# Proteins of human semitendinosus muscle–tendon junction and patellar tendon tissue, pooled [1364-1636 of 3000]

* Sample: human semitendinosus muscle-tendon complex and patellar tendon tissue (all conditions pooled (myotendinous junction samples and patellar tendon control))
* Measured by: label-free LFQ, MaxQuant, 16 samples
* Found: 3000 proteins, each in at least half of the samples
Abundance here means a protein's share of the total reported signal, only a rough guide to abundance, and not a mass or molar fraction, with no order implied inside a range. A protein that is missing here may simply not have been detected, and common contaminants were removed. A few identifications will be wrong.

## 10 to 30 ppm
gene	protein id
AARS1	P49588
ABCE1	P61221
ABLIM1	O14639
ABLIM2	Q6H8Q1
ACAD9	Q9H845
ACP1	P24666
ACSF2	Q96CM8
ACTR1B	P42025
ADH1C	P00326
AIMP2	Q13155
AK4	P27144
ALPK3	Q96L96
ANP32A	P39687
ANTXR1	Q9H6X2
AP2A1	O95782
AP2M1	Q96CW1
APEH	P13798
APEX1	P27695
ARMC10	Q8N2F6
ASAH1	Q13510
ATP2B1	P20020
ATP2B2	Q01814
ATP5F1E/ATP5F1EP2	P56381
BCS1L	Q9Y276
BPGM	P07738
BST2	Q10589
BZW2	Q9Y6E2
C4BPA	P04003
C8G	P07360
CARHSP1	Q9Y2V2
CD38	P28907
CDS2	O95674
CES1	P23141
CFHR1	Q03591
CFI	P05156
CMA1	P23946
CMPK1	P30085
CNTRL	Q7Z7A1
COA3	Q9Y2R0
COBL	O75128
COPG1	Q9Y678
COPS5	Q92905
COPS6	Q7L5N1
CORO7/PAM16	P57737
COX17	Q14061
COX7A1	P24310
CPA3	P15088
CPB2	Q96IY4
CPNE3	O75131
CSDE1	O75534
CUTC	Q9NTM9
CYBB	P04839
CYFIP1	Q7L576
DBNL	Q9UJU6
DDX17	Q92841
DDX3X/DDX3Y	O00571
DDX6	P26196
DHRS7B	Q6IAN0
DHRS7C	A6NNS2
DNAJA3	Q96EY1
DNAJA4	Q8WW22
DNAJC5	Q9H3Z4
DNM1L	O00429
DSP	P15924
EIF2S2	P20042
EIF3G	O75821
EIF3H	O15372
EIF3J	O75822
EIF3L	Q9Y262
EIF4B	P23588
EIF4H	Q15056
EIF5	P55010
ELAVL1	Q15717
ENAH	Q8N8S7
ENOPH1	Q9UHY7
EPB41	P11171
F12	P00748
FAHD1	Q6P587
FAHD2A/FAHD2B	Q96GK7
FAM120A	Q9NZB2
FAM3C	Q92520
FASN	P49327
FCGRT	P55899
FDPS	P14324
FMC1/LUC7L2	Q96HJ9
FN3K	Q9H479
FYCO1	Q9BQS8
G3BP1	Q13283
G6PD	P11413
GALM	Q96C23
GAMT	Q14353
GART	P22102
GFM1	Q96RP9
GLOD4	Q9HC38
GLRX5	Q86SX6
GNAI1	P63096
GNAQ	P50148
GNG12	Q9UBI6
GNG2	P59768
GOLIM4	O00461
GPC1	P35052
GPS1	Q13098
GRPEL1	Q9HAV7
H1-2	P16403
HABP2	Q14520
HACD1	B0YJ81
HAPLN1	P10915
HEXB	P07686
HNRNPAB	Q99729
HPR	P00739
HTRA1	Q92743
IARS1	P41252
IBA57	Q5T440
IDE	P14735
IGFBP6	P24592
IGFBP7	Q16270
IGKV3-20	P01619
IGLC7	A0M8Q6
IGLV3-21	P80748
IMPA2	O14732
IMPDH2	P12268
ISOC2	Q96AB3
ITGA6	P23229
ITGB5	P18084
JAGN1	Q8N5M9
KRAS	P01116
LAMTOR3	Q9UHA4
LAMTOR5	O43504
LANCL1	O43813
LBP	P18428
LEMD2	Q8NC56
LIMCH1	Q9UPQ0
LOX	P28300
LSS	P48449
LTBP1	Q14766
LYZ	P61626
MAP1LC3B/MAP1LC3B2	Q9GZQ8
MAP2K6	P52564
ME1	P48163
MESD	Q14696
METAP2	P50579
MLYCD	O95822
MPST	P25325
MRPL50	Q8N5N7
MT-ATP8	P03928
MT-CO1	P00395
MTPN	P58546
MXRA7	P84157
MYDGF	Q969H8
MYH15	Q9Y2K3
MYH16	Q9H6N6
MYH8	P13535
NCEH1	Q6PIU2
NCKAP1	Q9Y2A7
NDUFA1	O15239
NDUFAF1	Q9Y375
NDUFS7	O75251
NEDD8	Q15843
NIPSNAP3A	Q9UFN0
NOL3	O60936
NQO2	P16083
PACSIN2	Q9UNF0
PALM	O75781
PARVA	Q9NVD7
PCBD1	P61457
PCNP	Q8WW12
PDCD5	O14737
PDCD6	O75340
PEA15	Q15121
PGM2	Q96G03
PLCD4	Q9BRC7
PLPBP	O94903
PLVAP	Q9BX97
PLXNB2	O15031
PMPCA	Q10713
PNPO	Q9NVS9
PNPT1	Q8TCS8
POFUT1	Q9H488
POR	P16435
POSTN	Q15063
PPP2R2A	P63151
PREB	Q9HCU5
PROCR	Q9UNN8
PSMB3	P49720
PSMB6	P28072
PSMD13	Q9UNM6
PSMD4	P55036
PSMD8	P48556
PTGR2	Q8N8N7
PTRH2	Q9Y3E5
PYURF	Q96I23
RAB35	Q15286
RAB8A	P61006
RALY	Q9UKM9
RAP1B/RAP1BL	P61224
RBBP7	Q16576
RBMX	P38159
RCN2	Q14257
RCSD1	Q6JBY9
RDH11	Q8TC12
RECQL	P46063
RER1	O15258
RHOB	P62745
RHOC	P08134
RPL22	P35268
RPL30	P62888
RPL35A	P18077
RPLP1	P05386
RPS26/RPS26P11	P62854
RPS27	P42677
RPS6KA3	P51812
RTN1	Q16799
RTN4IP1	Q8WWV3
RYR2	Q92736
S100A16	Q96FQ6
S100A8	P05109
SARS1	P49591
SBDS	Q9Y3A5
SCAMP1	O15126
SCAMP3	O14828
SDC2	P34741
SEPTIN10	Q9P0V9
SEPTIN8	Q92599
SERPINA6	P08185
SFRP1	Q8N474
SH3GLB2	Q9NR46
SLC25A20	O43772
SLC27A1	Q6PCB7
SLC29A1	Q99808
SLC2A1	P11166
SLC35A4	L0R6Q1
SMTNL2	Q2TAL5
SNRPD1	P62314
SNRPD2	P62316
SNTB2	Q13425
SNX6	Q9UNH7
SPG7	Q9UQ90
SRP14	P37108
SRPRB	Q9Y5M8
SSBP1	Q04837
STRN3	Q13033
STT3A	P46977
STX7	O15400
SUCLG2	Q96I99
SUMO2	P61956
SUOX	P51687
SURF4	O15260
SUSD2	Q9UGT4
SWAP70	Q9UH65
TBCA	O75347
TBCB	Q99426
THRAP3	Q9Y2W1
TIMM50	Q3ZCQ8
TIMM9	Q9Y5J7
TJP1	Q07157
TMED9	Q9BVK6
TMEM65	Q6PI78
TMEM70	Q9BUB7
TMX3	Q96JJ7
TOLLIP	Q9H0E2
TOM1	O60784
TRA2B	P62995
TRIM28	Q13263
TXN2	Q99757
TXNDC12	O95881
TXNRD1	Q16881
UFL1	O94874
VARS1	P26640
VIT	Q6UXI7
XPO1	O14980
YARS1	P54577
YBX1	P67809
ZMPSTE24	O75844